Mannose-binding protein A (MBL1), Sus scrofa

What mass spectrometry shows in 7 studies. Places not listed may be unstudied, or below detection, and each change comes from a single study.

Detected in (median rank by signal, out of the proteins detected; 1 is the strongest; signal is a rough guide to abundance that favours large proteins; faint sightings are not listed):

blood plasma [rank 140 of 1000 (1 study)]
blood serum [rank 160 of 320 (1 study)]
liver [rank 1100 of 3700 (2 studies, 1000 to 1100)]
liver [rank 930 of 1500 (1 study)]
granulosa cells [rank 1400 of 3100 (1 study)]

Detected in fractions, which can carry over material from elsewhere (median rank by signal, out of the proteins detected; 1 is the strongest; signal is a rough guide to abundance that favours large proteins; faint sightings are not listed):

blood plasma, depleted of abundant proteins [rank 170 of 1100 (1 study)]

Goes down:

abdominal sepsis with early APRV vs sham laparotomy — blood plasma of female Yorkshire pigs depleted of abundant proteins, 36 h into the experiment — 2.3× (n=4)
MIDY (mutant INS gene induced diabetes) vs wild type — liver of two-year-old female pigs — 2.1× (n=4)